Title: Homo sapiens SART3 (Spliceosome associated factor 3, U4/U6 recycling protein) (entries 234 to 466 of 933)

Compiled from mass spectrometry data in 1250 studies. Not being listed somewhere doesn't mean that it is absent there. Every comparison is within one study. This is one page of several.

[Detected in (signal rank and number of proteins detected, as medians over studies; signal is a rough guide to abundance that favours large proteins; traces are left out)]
- midbrain organoids | no. 910 of 4400 (2 studies, 770 to 1000)
- PLB-985 cells | no. 1100 of 5900 (1 study)
- CD8+ CAR-T cells | no. 1100 of 6400 (1 study)
- PC-3 cells | no. 1100 of 5800 (10 studies, middle half 900 to 1300)
- iPSC-derived cardioids | no. 940 of 4600 (1 study)
- lentoid bodies | no. 1300 of 8700 (1 study)
- mobilized peripheral blood CD34+ cells | no. 1300 of 8300 (1 study)
- imBMEP-A cells | no. 830 of 3500 (1 study)
- naive B cells | no. 810 of 3300 (2 studies, 790 to 830)
- Huh7 cells | no. 1200 of 7000 (12 studies, middle half 900 to 1600)
- K562 cells | no. 1100 of 5900 (24 studies, middle half 720 to 1500)
- B cells | no. 760 of 2900 (3 studies, 140 to 1300)
- ovarian tumor | no. 1200 of 7300 (3 studies, 890 to 2100)
- CD8+ T cells | no. 730 of 2600 (3 studies, 710 to 870)
- OCI-AML5 cells | no. 1100 of 5900 (1 study)
- A549-ACE2 cells (Homo sapiens with Severe acute respiratory syndrome coronavirus 2) | no. 1100 of 5700 (3 studies, 450 to 2300)
- melanoma | no. 1200 of 7300 (3 studies, 1000 to 1600)
- RH36 cells | no. 940 of 4300 (1 study)
- vertebra bone marrow | no. 1100 of 5400 (1 study)
- UPMM2 cells | no. 790 of 3000 (1 study)
- MCF-7 cells | no. 980 of 4600 (32 studies, middle half 730 to 1500)
- N/TERT-1 keratinocytes | no. 1200 of 6900 (1 study)
- A549 cells | no. 1100 of 6200 (29 studies, middle half 990 to 1500)
- hTERT RPE-1 cells | no. 1200 of 7100 (3 studies, 1200 to 2500)
- DU145 cells | no. 1100 of 6200 (2 studies, 1000 to 1300)
- RS4;11 cells | no. 1100 of 5800 (1 study)
- KG-1 cells | no. 1100 of 6000 (1 study)
- colorectal cancer organoids | no. 1200 of 6200 (3 studies, 880 to 2700)
- EOL-1 cells | no. 1100 of 5900 (1 study)
- Ramos cells | no. 1100 of 5500 (4 studies, 840 to 1400)
- AC16 cells (Homo sapiens with Severe acute respiratory syndrome coronavirus 2) | no. 980 of 4400 (1 study)
- A549-ACE2 cells | no. 1100 of 5700 (3 studies, 430 to 2200)
- T-ALL cells | no. 1000 of 4800 (2 studies, 700 to 1400)
- SW620 cells | no. 1200 of 6500 (5 studies, 820 to 1500)
- THP-1 cells (Homo sapiens with Semliki Forest virus) | no. 1100 of 4900 (1 study)
- SK-N-SH cells (Homo sapiens with West Nile virus) | no. 850 of 3200 (1 study)
- HK-2 cells (Homo sapiens with Severe acute respiratory syndrome coronavirus 2) | no. 990 of 4300 (1 study)
- intermediate monocytes | no. 960 of 4100 (1 study)
- Purkinje cells | no. 880 of 3400 (1 study)
- NCI-H23 cells | no. 1100 of 5400 (2 studies, 580 to 1600)
- PC-3 and PC-3M cells | no. 780 of 2600 (1 study)
- MDA-MB-468 cells | no. 1200 of 6200 (4 studies, 900 to 2100)
- HEL cells | no. 1100 of 5500 (1 study)
- NBL-S cells | no. 950 of 3900 (1 study)
- hESC-derived organoids | no. 1300 of 7200 (1 study)
- MEG-01 cells | no. 1300 of 7300 (2 studies)
- MIA PaCa-2 cells | no. 1100 of 5100 (13 studies, middle half 820 to 1200)
- SK-N-SH cells (Homo sapiens with Japanese encephalitis virus) | no. 860 of 3200 (1 study)
- SCC61 cells | no. 880 of 3300 (1 study)
- PL-21 cells | no. 1200 of 5700 (1 study)
- pluripotent stem cells | no. 1200 of 5600 (1 study)
- SK-MEL-147 cells | no. 1400 of 8000 (1 study)
- hepatic progenitor cells | no. 900 of 3400 (1 study)
- NLF cells | no. 930 of 3600 (1 study)
- cartilage chondrocytes | no. 860 of 3100 (1 study)
- iPSC-derived cortical neurons | no. 1100 of 5500 (2 studies, 800 to 1500)
- 293T cells | no. 1100 of 5400 (2 studies, 890 to 1400)
- SKOV3-IP1 cells | no. 1200 of 6300 (1 study)
- mammary xenograft tumor (Homo sapiens with Mus musculus) | no. 1400 of 8100 (1 study)
- kidney cortex | no. 1200 of 6200 (1 study)
- IGROV1 cells | no. 1100 of 5200 (1 study)
- HD-MB03 cells | no. 1000 of 4300 (2 studies, 770 to 1300)
- pericytes | no. 1300 of 6500 (1 study)
- embryonic stem cells | no. 1300 of 7100 (6 studies, 230 to 1600)
- astrocytes (Homo sapiens with Human immunodeficiency virus 1 with Severe acute respiratory syndrome coronavirus 2) | no. 1200 of 5600 (1 study)
- UM-UC-3 cells | no. 1000 of 4100 (2 studies, 880 to 1200)
- nasal mucosa | no. 1000 of 4000 (1 study)
- BJ-5ta cells | no. 1300 of 6400 (1 study)
- HepAD38 cells | no. 1100 of 4400 (1 study)
- prostate cancer cells | no. 1500 of 8400 (2 studies, 1300 to 1600)
- BLM cells | no. 1400 of 7700 (1 study)
- MDA-MB-231 cells | no. 1100 of 4500 (37 studies, middle half 750 to 1400)
- MM.1S cells | no. 1200 of 5400 (7 studies, 250 to 1900)
- placenta barrier model | no. 1300 of 7000 (1 study)
- SW1990 cells | no. 1300 of 7000 (1 study)
- SW480 cells | no. 1300 of 6700 (8 studies, middle half 1000 to 1700)
- WM-266-4 cells | no. 800 of 2500 (1 study)
- EBC-1 cells | no. 1100 of 5000 (2 studies, 1100 to 1200)
- WPMY-1 cells | no. 900 of 3100 (1 study)
- 451Lu cells | no. 1000 of 4000 (1 study)
- lung microvascular endothelial cells | no. 1100 of 4600 (1 study)
- choroid plexus organoids | no. 1300 of 6300 (1 study)
- skull bone marrow | no. 1100 of 4300 (1 study)
- H4 cells | no. 1200 of 5100 (1 study)
- bone marrow stromal stem cells | no. 990 of 3700 (1 study)
- mesenchymal stem cells | no. 1300 of 6300 (3 studies, 1000 to 1800)
- Caki-1 cells | no. 940 of 3400 (1 study)
- SK-N-SH cells | no. 940 of 3300 (1 study)
- iPSC-derived podocytes | no. 950 of 3400 (1 study)
- MRC-5 cells | no. 1100 of 4700 (2 studies, 930 to 1300)
- DKFZ-BT40 cells | no. 1200 of 5600 (1 study)
- 92-1 cells | no. 890 of 2900 (1 study)
- T24 cells | no. 1100 of 4400 (4 studies, 660 to 1200)
- CD4+ T cells | no. 1200 of 5200 (4 studies, 650 to 1800)
- 2102Ep cells | no. 940 of 3200 (1 study)
- pancreatic cancer cells | no. 1300 of 6300 (3 studies, 1300 to 1700)
- T47D cells | no. 1100 of 4300 (8 studies, middle half 800 to 1400)
- HPAF-II cells | no. 1000 of 3800 (2 studies, 730 to 1300)
- OVSAHO cells | no. 1200 of 5000 (1 study)
- leukemic stem/progenitor cells | no. 1500 of 7800 (1 study)
- B-ALL cells | no. 720 of 1800 (1 study)
- C3A cells | no. 990 of 3400 (1 study)
- Panc 10.05 cells | no. 1300 of 5500 (1 study)
- THP-1 cells | no. 1100 of 4400 (18 studies, middle half 850 to 1200)
- HEK293 Flp-In cells | no. 1600 of 8400 (1 study)
- A549 cells (Homo sapiens with Severe acute respiratory syndrome coronavirus 2) | no. 1100 of 4100 (4 studies, 700 to 1400)
- enteroids | no. 1400 of 6300 (1 study)
- neuroblastoma cells | no. 880 of 2700 (2 studies, 810 to 950)
- ARPE-19 cells | no. 1400 of 6600 (2 studies, 530 to 2200)
- WM239A cells | no. 1400 of 7200 (1 study)
- HEK293T cells | no. 1200 of 5100 (48 studies, middle half 890 to 1600)
- H1299 cells | no. 1500 of 7300 (3 studies, 1300 to 2000)
- colon organoids | no. 990 of 3300 (3 studies, 920 to 1300)
- epidermis | no. 850 of 2400 (2 studies, 810 to 880)
- Huh1 cells | no. 1300 of 5900 (2 studies, 730 to 1900)
- MNT-1 cells | no. 1300 of 5800 (2 studies, 780 to 1800)
- HepG2 cells | no. 1300 of 6000 (20 studies, middle half 810 to 1600)
- cerebral organoids | no. 1300 of 5700 (8 studies, middle half 810 to 1400)
- OCI-AML2 cells | no. 1300 of 5200 (2 studies, 1100 to 1400)
- articular chondrocytes | no. 1500 of 7200 (1 study)
- iPSC-derived endothelial cells | no. 1400 of 6700 (1 study)
- tumor pericytes | no. 1300 of 5600 (1 study)
- BT-474 cells | no. 1300 of 5800 (4 studies, 310 to 1700)
- iPSC-derived myoblasts | no. 1300 of 5700 (1 study)
- OVCAR-8 cells | no. 1400 of 6000 (3 studies, 430 to 2000)
- kidney tubules | no. 1200 of 5000 (1 study)
- ChiPS4 cells | no. 1100 of 3900 (1 study)
- VM-Cub-1 cells | no. 860 of 2400 (1 study)
- T cells | no. 1100 of 3900 (6 studies, 900 to 1400)
- low-density neutrophils | no. 1000 of 3200 (1 study)
- pancreatic islets | no. 1200 of 4700 (3 studies, 720 to 1200)
- pancreatic duct-like organoids | no. 1300 of 5200 (2 studies, 800 to 1700)
- induced regulatory T cells | no. 1000 of 3500 (1 study)
- ovarian carcinoma | no. 1200 of 4400 (1 study)
- glioblastoma cells | no. 1300 of 5000 (6 studies, 670 to 2600)
- low-grade serous ovarian carcinoma cell lines | no. 1300 of 5500 (1 study)
- astrocytes (Homo sapiens with Severe acute respiratory syndrome coronavirus 2) | no. 1300 of 5600 (1 study)
- pancreatic tumor | no. 1600 of 8200 (2 studies, 1400 to 1800)
- H460 cells | no. 1200 of 4800 (2 studies, 930 to 1500)
- fibroblasts | no. 1400 of 5700 (6 studies, 780 to 3000)
- honeycomb cyst airway | no. 1100 of 3500 (1 study)
- BE(2)-C cells | no. 1300 of 5400 (2 studies, 1200 to 1400)
- QBI-293 cells | no. 1500 of 7000 (1 study)
- Panc-1 cells | no. 1400 of 5600 (8 studies, middle half 1200 to 1700)
- DLD-1 cells | no. 1100 of 3800 (9 studies, middle half 860 to 1300)
- SU-DIPGXIII cells | no. 930 of 2600 (1 study)
- MV4-11 cells | no. 1400 of 6300 (6 studies, 1300 to 2300)
- glioma stem cells | no. 1500 of 7000 (3 studies, 960 to 1900)
- HaCaT cells | no. 1300 of 4900 (6 studies, 570 to 1900)
- AML cells | no. 1400 of 5800 (4 studies, 390 to 1800)
- breast tumor | no. 1200 of 4400 (6 studies, 810 to 1700)
- dermal microvascular endothelial cells | no. 1500 of 6700 (2 studies, 1300 to 1700)
- bone marrow mesenchymal stem cells | no. 1400 of 5500 (2 studies, 1000 to 1700)
- lung tumor | no. 1300 of 4700 (5 studies, 760 to 1700)
- AC16 cells | no. 1500 of 6500 (2 studies, 1400 to 1600)
- ECRF24 cells | no. 1100 of 3300 (1 study)
- IMR-32 cells | no. 1000 of 3200 (1 study)
- brain organoids (Homo sapiens with Oropouche virus) | no. 1300 of 5200 (1 study)
- ReN-derived astrocytes | no. 900 of 2300 (1 study)
- JHOC-5 cells | no. 1500 of 6900 (2 studies, 1400 to 1700)
- small airway | no. 960 of 2600 (1 study)
- kidney tubulointerstitium | no. 1500 of 6800 (1 study)
- MCF7-TR cells | no. 1100 of 3100 (1 study)
- pericytes (Homo sapiens with Human immunodeficiency virus 1 with Severe acute respiratory syndrome coronavirus 2) | no. 1500 of 6500 (1 study)
- pluripotent stem cell-derived neurons | no. 1200 of 4100 (1 study)
- SK-OV-3 cells | no. 1200 of 4400 (4 studies, 880 to 1800)
- synovial membrane | no. 1600 of 7000 (1 study)
- OKF6/TERT1 cells | no. 1200 of 4100 (1 study)
- NCI-H292 cells | no. 850 of 2000 (1 study)
- pericytes (Homo sapiens with Severe acute respiratory syndrome coronavirus 2) | no. 1500 of 6500 (1 study)
- AMO-1 cells | no. 1200 of 3900 (2 studies, 980 to 1400)
- colon cancer cells | no. 1500 of 6100 (1 study)
- HEK293 cells | no. 1500 of 5900 (49 studies, middle half 1200 to 1800)
- LN-229 cells | no. 860 of 2000 (2 studies, 720 to 990)
- SeAx cells | no. 1100 of 3500 (1 study)
- A431/CCKBR cells | no. 1100 of 3500 (1 study)
- tonsil | no. 1400 of 5000 (1 study)
- Jurkat cells | no. 1500 of 5900 (18 studies, middle half 1100 to 1700)
- skin-derived mast cells | no. 1200 of 4100 (1 study)
- THP-1 macrophages | no. 1300 of 4800 (9 studies, middle half 1100 to 1900)
- lung | no. 1300 of 4700 (7 studies, 780 to 2300)
- thyroid | no. 860 of 1900 (1 study)
- RERF-LC-KJ cells | no. 1100 of 3300 (1 study)
- SK-N-BE(2)-C cells | no. 1300 of 4700 (1 study)
- breast | no. 1300 of 4200 (4 studies, 650 to 1700)
- dermis | no. 990 of 2500 (2 studies, 580 to 1400)
- NIH:OVCAR-3 cells | no. 1400 of 4900 (1 study)
- foreskin fibroblasts | no. 1400 of 5100 (2 studies, 830 to 2000)
- LM3 cells | no. 1400 of 5300 (1 study)
- paraganglioma | no. 1200 of 3500 (1 study)
- MDA-MB-231-LM2 cells | no. 1500 of 5600 (1 study)
- C-28/I2 cells | no. 1200 of 3800 (1 study)
- A431 cells | no. 1600 of 6200 (4 studies, 850 to 1900)
- craniopharyngioma | no. 1200 of 3600 (1 study)
- HMy2.C1R cells | no. 1700 of 7700 (1 study)
- cancer-associated fibroblasts | no. 1600 of 6700 (2 studies, 1500 to 1800)
- MOLM-13 cells | no. 1400 of 4800 (4 studies, 1100 to 2200)
- liver sinusoidal endothelial cells | no. 1600 of 6800 (1 study)
- kidney organoids | no. 1200 of 3800 (2 studies, 1100 to 1400)
- DKFZ-BT66 cells | no. 1500 of 5700 (1 study)
- OPM-2 cells | no. 1800 of 8100 (1 study)
- brainstem organoids | no. 1100 of 3000 (1 study)
- prefrontal cortex | no. 1900 of 8500 (1 study)
- HEK293A cells | no. 1300 of 4400 (1 study)
- OVCAR-3 cells | no. 1900 of 8700 (2 studies, 1700 to 2100)
- U-87 MG cells | no. 1500 of 5200 (4 studies, 540 to 1900)
- LS174T cells | no. 1400 of 4700 (2 studies, 1000 to 1800)
- Mono-Mac-6 cells | no. 1600 of 6000 (1 study)
- HEK293T cells (Homo sapiens with Human immunodeficiency virus 2) | no. 610 of 890 (1 study)
- proximal tubular epithelial cells | no. 1600 of 6400 (1 study)
- iPSC-derived astrocytes | no. 1700 of 6800 (4 studies, 830 to 1800)
- colorectal adenoma | no. 1500 of 5200 (2 studies, 1400 to 1500)
- differentiated neurons | no. 1200 of 3200 (1 study)
- activated CD4+ T cells | no. 1200 of 3400 (1 study)
- Hs 578T cells | no. 1500 of 5600 (2 studies, 600 to 2500)
- mature monocyte-derived dendritic cells (Homo sapiens with human herpesvirus 2) | no. 1300 of 3800 (1 study)
- MelJuSo cells | no. 1500 of 5000 (2 studies, 970 to 2000)
- Capan-2 cells | no. 1200 of 3700 (2 studies, 1200 to 1300)
- OE33 cells | no. 1400 of 4600 (2 studies, 1200 to 1600)
- brain endothelial cells | no. 1900 of 8500 (1 study)
- pelvis | no. 1500 of 5400 (1 study)
- LP-1 cells | no. 1900 of 8100 (1 study)
- endothelial cells | no. 1400 of 4300 (1 study)
- pancreatic cancer cell lines | no. 1200 of 3500 (1 study)
- H4 neuroglioma cells | no. 1200 of 3500 (1 study)
- prostate cancer organoids | no. 1800 of 7100 (1 study)
- RPTEC/TERT1 cells | no. 1200 of 3300 (2 studies, 1100 to 1300)
- SCaBER cells | no. 1500 of 5400 (1 study)
- pheochromocytoma cells | no. 1300 of 3600 (1 study)
- astrocytes | no. 1300 of 4000 (3 studies, 890 to 2500)
- CA1 region of hippocampus | no. 1500 of 5300 (1 study)
- SiHa cells (Homo sapiens with Human papillomavirus type 16) | no. 1300 of 3900 (1 study)
- SUM159PT cells | no. 1600 of 5600 (5 studies, 1400 to 1800)